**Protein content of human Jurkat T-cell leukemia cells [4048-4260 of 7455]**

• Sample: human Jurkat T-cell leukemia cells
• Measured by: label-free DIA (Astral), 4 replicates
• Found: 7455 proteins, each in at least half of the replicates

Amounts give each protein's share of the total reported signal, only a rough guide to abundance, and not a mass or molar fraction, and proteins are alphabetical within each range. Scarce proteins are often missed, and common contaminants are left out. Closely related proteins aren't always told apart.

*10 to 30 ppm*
Gene name	Name
AAMDC	Mth938 domain-containing protein
ABRAXAS2	BRISC complex subunit Abraxas 2
ADD3	Gamma-adducin
AFF4	AF4/FMR2 family member 4
AGTRAP	Type-1 angiotensin II receptor-associated protein
AKAP1	A-kinase anchor protein 1, mitochondrial
AKAP13	A-kinase anchor protein 13
ALAD	Delta-aminolevulinic acid dehydratase
ANKLE2	Ankyrin repeat and LEM domain-containing protein 2
AP1AR	AP-1 complex-associated regulatory protein
APC	Adenomatous polyposis coli protein
ASH2L	Set1/Ash2 histone methyltransferase complex subunit ASH2
ATPAF1	ATP synthase mitochondrial F1 complex assembly factor 1
BAG1	BAG family molecular chaperone regulator 1
BAG3	BAG family molecular chaperone regulator 3
BAG4	BAG family molecular chaperone regulator 4
BCKDK	Branched-chain alpha-ketoacid dehydrogenase kinase
BDH1	D-beta-hydroxybutyrate dehydrogenase, mitochondrial
BMP2K	BMP-2-inducible protein kinase
BORCS6	BLOC-1-related complex subunit 6
BPTF	Nucleosome-remodeling factor subunit BPTF
BTRC/FBXW11	F-box/WD repeat-containing protein 1A
C11orf54	Ester hydrolase C11orf54
C18orf21	UPF0711 protein C18orf21
CAPN7	Calpain-7
CBR4	3-oxoacyl-[acyl-carrier-protein] reductase
CCDC88A	Girdin
CCDC88B	Coiled-coil domain-containing protein 88B
CCDC88C	Protein Daple
CCNY	Cyclin-Y
CCS	Copper chaperone for superoxide dismutase
CD1C	T-cell surface glycoprotein CD1c
CD63	CD63 antigen
CDK3	Cyclin-dependent kinase 3
CEP97	Centrosomal protein of 97 kDa
CHM	Rab proteins geranylgeranyltransferase component A 1
CIC	Protein capicua homolog
CLCN3	H(+)/Cl(-) exchange transporter 3
CLK1	Dual specificity protein kinase CLK1
CMPK2	UMP-CMP kinase 2, mitochondrial
CMTM6	CKLF-like MARVEL transmembrane domain-containing protein 6
CNNM3	Metal transporter CNNM3
CNOT6L	CCR4-NOT transcription complex subunit 6-like
COG3	Conserved oligomeric Golgi complex subunit 3
COPS7A	COP9 signalosome complex subunit 7a
COQ6	Ubiquinone biosynthesis monooxygenase COQ6, mitochondrial
COX19	Cytochrome c oxidase assembly protein COX19
CRELD2	Protein disulfide isomerase CRELD2
CRTAP	Cartilage-associated protein
CSNK1G3/CSNK1G1/CSNK1G2	Casein kinase I isoform gamma-3
DENND10/DENND10P1	DENN domain-containing protein 10
DHX34	Probable ATP-dependent RNA helicase DHX34
DIABLO	Diablo IAP-binding mitochondrial protein
DOK2	Docking protein 2
DSCC1	Sister chromatid cohesion protein DCC1
DVL2	Segment polarity protein dishevelled homolog DVL-2
ECT2	Protein ECT2
ELL	RNA polymerase II elongation factor ELL
EMC3	ER membrane protein complex subunit 3
ENAH	Protein enabled homolog
EP300	Histone acetyltransferase p300
ERGIC3	Endoplasmic reticulum-Golgi intermediate compartment protein 3
F11R	Junctional adhesion molecule A
FDX2	Ferredoxin-2, mitochondrial
FHL3	Four and a half LIM domains protein 3
FNBP1L	Formin-binding protein 1-like
FOCAD	Focadhesin
FSAF1	40S small subunit processome assembly factor 1
GCC1	GRIP and coiled-coil domain-containing protein 1
GDAP1	Ganglioside-induced differentiation-associated protein 1
GK/GK3	Glycerol kinase
GPR107	Protein GPR107
HACL1	2-hydroxyacyl-CoA lyase 1
HIF1AN	Hypoxia-inducible factor 1-alpha inhibitor
HPS4	BLOC-3 complex member HPS4
HSD17B8	(3R)-3-hydroxyacyl-CoA dehydrogenase
IFT25	Intraflagellar transport protein 25 homolog
IKZF3	Zinc finger protein Aiolos
INTS1	Integrator complex subunit 1
INTS10	Integrator complex subunit 10
INTS14	Integrator complex subunit 14
INTS5	Integrator complex subunit 5
INTS7	Integrator complex subunit 7
INTS8	Integrator complex subunit 8
ISOC2	Isochorismatase domain-containing protein 2
ITPR1	Inositol 1,4,5-trisphosphate-gated calcium channel ITPR1
JMJD6	Bifunctional arginine demethylase and lysyl-hydroxylase JMJD6
KHK	Ketohexokinase
KIF13B	Kinesin-like protein KIF13B
KIF14	Kinesin-like protein KIF14
KIF21B	Kinesin-like protein KIF21B
KLC4	Kinesin light chain 4
KMT2D	Histone-lysine N-methyltransferase 2D
LAMTOR2	Ragulator complex protein LAMTOR2
LGALS8	Galectin-8
LHPP	Phospholysine phosphohistidine inorganic pyrophosphate phosphatase
LIN7A/LIN7C	Protein lin-7 homolog A
LRRC20	Leucine-rich repeat-containing protein 20
LTN1	E3 ubiquitin-protein ligase listerin
LUZP1	Leucine zipper protein 1
MAFK	Transcription factor MafK
MAN1B1	Endoplasmic reticulum mannosyl-oligosaccharide 1,2-alpha-mannosidase
MAP4K5	Mitogen-activated protein kinase kinase kinase kinase 5
MIDEAS	Mitotic deacetylase-associated SANT domain protein
MITD1	MIT domain-containing protein 1
MMAA	Methylmalonic aciduria type A protein, mitochondrial
MMS22L	Protein MMS22-like
MPHOSPH8	M-phase phosphoprotein 8
MRPL32	Large ribosomal subunit protein bL32m
MTA3	Metastasis-associated protein MTA3
MTRR	Methionine synthase reductase
MYL3/MYL1	Myosin light chain 3
NAT14	Probable N-acetyltransferase 14
NCAPH2	Condensin-2 complex subunit H2
NCBP2	Nuclear cap-binding protein subunit 2
NDUFB7	NADH dehydrogenase [ubiquinone] 1 beta subcomplex subunit 7
NEDD1	Protein NEDD1
NEK1	Serine/threonine-protein kinase Nek1
NELFE	Negative elongation factor E
NOA1	Nitric oxide-associated protein 1
NOL12	Nucleolar protein 12
NR2C2	Nuclear receptor subfamily 2 group C member 2
NSD2	Histone-lysine N-methyltransferase NSD2
NSL1	Kinetochore-associated protein NSL1 homolog
NUDT15	Nucleotide triphosphate diphosphatase NUDT15
NVL	Nuclear valosin-containing protein-like
NXN	Nucleoredoxin
OAS3	2'-5'-oligoadenylate synthase 3
PALD1	Paladin
PANK4	4'-phosphopantetheine phosphatase
PARG	Poly(ADP-ribose) glycohydrolase
PARP2	Poly [ADP-ribose] polymerase 2
PDPK1/PDPK2P	3-phosphoinositide-dependent protein kinase 1
PHF14	PHD finger protein 14
PIK3CG	Phosphatidylinositol 4,5-bisphosphate 3-kinase catalytic subunit gamma isoform
PLEKHA5	Pleckstrin homology domain-containing family A member 5
PPM1H	Protein phosphatase 1H
PQBP1	Polyglutamine-binding protein 1
PRORP	Mitochondrial ribonuclease P catalytic subunit
PRXL2B	Prostamide/prostaglandin F synthase
PSMC3IP	Homologous-pairing protein 2 homolog
PSME4	Proteasome activator complex subunit 4
PTCD1	Pentatricopeptide repeat-containing protein 1, mitochondrial
PXK	PX domain-containing protein kinase-like protein
PXN	Paxillin
QSOX2	Sulfhydryl oxidase 2
R3HCC1	R3H and coiled-coil domain-containing protein 1
RAB2B	Ras-related protein Rab-2B
RAB4A	Ras-related protein Rab-4A
RABEP2	Rab GTPase-binding effector protein 2
RANBP10	Ran-binding protein 10
RARS2	Probable arginine--tRNA ligase, mitochondrial
RASGRP2	RAS guanyl-releasing protein 2
RB1CC1	RB1-inducible coiled-coil protein 1
RBBP9	Serine hydrolase RBBP9
REEP6	Receptor expression-enhancing protein 6
RELCH	RAB11-binding protein RELCH
RFX1	MHC class II regulatory factor RFX1
RLIG1	RNA ligase 1
RNASEL	2-5A-dependent ribonuclease
RNF185	E3 ubiquitin-protein ligase RNF185
RPS6KA5	Ribosomal protein S6 kinase alpha-5
RSAD1	Radical S-adenosyl methionine domain-containing protein 1, mitochondrial
SCRN3	Secernin-3
SELENOF	Selenoprotein F
SELENOS	Selenoprotein S
SIRT5	NAD-dependent protein deacylase sirtuin-5, mitochondrial
SKP2	S-phase kinase-associated protein 2
SLC25A13	Electrogenic aspartate/glutamate antiporter SLC25A13, mitochondrial
SLC30A9	Proton-coupled zinc antiporter SLC30A9, mitochondrial
SLC7A6	Y+L amino acid transporter 2
SMAD4	Mothers against decapentaplegic homolog 4
SMARCAL1	SWI/SNF-related matrix-associated actin-dependent regulator of chromatin subfamily A-like protein 1
SMN1	Survival motor neuron protein
SPINT2	Kunitz-type protease inhibitor 2
SPRYD4	SPRY domain-containing protein 4
SRCAP	Helicase SRCAP
SUN1	SUN domain-containing protein 1
SURF2	Surfeit locus protein 2
TAF10	Transcription initiation factor TFIID subunit 10
TAF4	Transcription initiation factor TFIID subunit 4
TANC1	Protein TANC1
TASOR	Protein TASOR
TBPL1	TATA box-binding protein-like 1
TCEANC2	Transcription elongation factor A N-terminal and central domain-containing protein 2
TEX10	Testis-expressed protein 10
TJAP1	Tight junction-associated protein 1
TMEM30A	Cell cycle control protein 50A
TMSB10	Thymosin beta-10
TMX4	Thioredoxin-related transmembrane protein 4
TNKS1BP1	182 kDa tankyrase-1-binding protein
TOLLIP	Toll-interacting protein
TOPBP1	DNA topoisomerase 2-binding protein 1
TRIQK	Triple QxxK/R motif-containing protein
TSEN54	tRNA-splicing endonuclease subunit Sen54
TTK	Dual specificity protein kinase TTK
TUSC2	Tumor suppressor candidate 2
UAP1L1	UDP-N-acetylhexosamine pyrophosphorylase-like protein 1
UBFD1	Ubiquitin domain-containing protein UBFD1
UNC119B	Protein unc-119 homolog B
UQCC2	Ubiquinol-cytochrome c reductase complex assembly factor 2
USP16	Ubiquitin carboxyl-terminal hydrolase 16
USP48	Ubiquitin carboxyl-terminal hydrolase 48
UXT	Protein UXT
VARS2	Valine--tRNA ligase, mitochondrial
WDR62	WD repeat-containing protein 62
WDR73	Integrator complex assembly factor WDR73
WDR83	WD repeat domain-containing protein 83
YJU2	Splicing factor YJU2
ZCCHC3	Zinc finger CCHC domain-containing protein 3
ZNF148	Zinc finger protein 148
ZNF593	Zinc finger protein 593
ZNHIT2	Zinc finger HIT domain-containing protein 2